Saccharomyces cerevisiae RSM28 Small ribosomal subunit protein mS46

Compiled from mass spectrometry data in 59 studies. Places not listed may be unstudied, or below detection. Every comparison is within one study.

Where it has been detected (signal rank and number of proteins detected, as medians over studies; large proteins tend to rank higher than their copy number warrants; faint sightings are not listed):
• colonies	#1200 of 2500 (1 study)
• cultured cells	#1700 of 3700 (48 studies, middle half 1200 to 2100)

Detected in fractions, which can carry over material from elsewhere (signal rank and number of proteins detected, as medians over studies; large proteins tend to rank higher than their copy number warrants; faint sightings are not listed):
• cultured cells, mitochondria	#280 of 2000 (6 studies, 180 to 510)
• cultured cells, 3,000 g pellet	#660 of 3900 (1 study)
• cultured cells, vacuoles	#560 of 2100 (1 study)
• cultured cells, chromatin	#800 of 4000 (1 study)
• cultured cells, 1,000 g pellet	#920 of 3900 (1 study)

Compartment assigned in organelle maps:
• mitochondrion	yeast cells

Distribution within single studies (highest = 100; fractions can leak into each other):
• fractions of cultured cells: carbonate-washed membranes 100, crude membranes 82, whole 55, ER membranes, Rtn1 immunoisolation 23
• fractions of cultured cells: 3,000 g pellet 100, 1,000 g pellet 72, 6,000 g pellet 31, 78,000 g pellet 12, down to 24,000 g pellet 8

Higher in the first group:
• rrp6 deletion vs wild type, both naive, in Saccharomyces cerevisiae BY4741 rrp6 deletion cells vs Saccharomyces cerevisiae BY4741 wild-type cells: 1.7-fold (n=4)
• ethanol vs glucose as carbon source, wild type, in Saccharomyces cerevisiae cells: 1.7-fold (n=4)

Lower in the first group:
• 2 h recovery vs YPE growth, wild type, in Saccharomyces cerevisiae cells: 1.6-fold (n=3)
• 5 h vs 0 h in sporulation medium, in diploid SK1 budding yeast cells: 1.9-fold (n=3)
• 10 h vs 0 h in sporulation medium, in diploid SK1 budding yeast cells: 2.2-fold (n=3)
• 37 °C vs 23 °C in wild type, in mitochondria isolated from Saccharomyces cerevisiae YPH499 cells: 1.9-fold (n=4)

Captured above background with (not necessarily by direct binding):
• telomeric DNA bait vs control DNA bait pull-down, in pull-downs with DNA baits from soluble protein extracts of telomerase-negative (tlc1) Saccharomyces cerevisiae cells at senescence: 15-fold (n=4)
• FLAG-tagged Jlp2 pull-down vs HA-tagged Jlp2 control, in anti-FLAG pull-downs from Saccharomyces cerevisiae cells: 9.5-fold (n=4)